I79_020269 EGF-containing fibulin-like extracellular matrix protein 1, Cricetulus griseus

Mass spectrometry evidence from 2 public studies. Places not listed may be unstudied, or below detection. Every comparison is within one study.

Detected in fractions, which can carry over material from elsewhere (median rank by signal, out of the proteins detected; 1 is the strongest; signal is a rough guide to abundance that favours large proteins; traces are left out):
* CHO cells, culture medium [#200 of 1400 (1 study)]

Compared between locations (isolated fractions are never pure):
* small extracellular vesicles vs microvesicles, late death phase [Cricetulus griseus CHO-K1 cells]: 16-fold higher (n=2)
* small extracellular vesicles vs soluble host cell protein, late death phase [Cricetulus griseus CHO-K1 cells]: quantified only in EV late death (n=2)